## Chlamydomonas reinhardtii CHLRE_02g080200v5, transketolase

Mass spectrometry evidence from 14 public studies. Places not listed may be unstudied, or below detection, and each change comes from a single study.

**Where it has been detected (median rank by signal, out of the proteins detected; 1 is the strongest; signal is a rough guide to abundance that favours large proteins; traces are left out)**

- cultured cells  no. 28 of 2600 (11 studies, middle half 22 to 70)

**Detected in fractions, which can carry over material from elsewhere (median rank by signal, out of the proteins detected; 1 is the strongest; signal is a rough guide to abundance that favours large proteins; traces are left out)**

- cultured cells, thylakoids  no. 120 of 2200 (1 study)
- cultured cells, membranes  no. 130 of 1800 (1 study)
- thylakoids, BN-PAGE gel region  no. 140 of 820 (1 study)

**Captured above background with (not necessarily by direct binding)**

- uL5c-HA pull-down vs untagged control, both after 15 min at 40 °C, in anti-HA pull-downs of plastid ribosomes (uL5c-HA) from Chlamydomonas reinhardtii CC-1690 cells vs anti-HA pull-downs from Chlamydomonas reinhardtii CC-1690 cells without HA-tagged protein: 14x (n=3)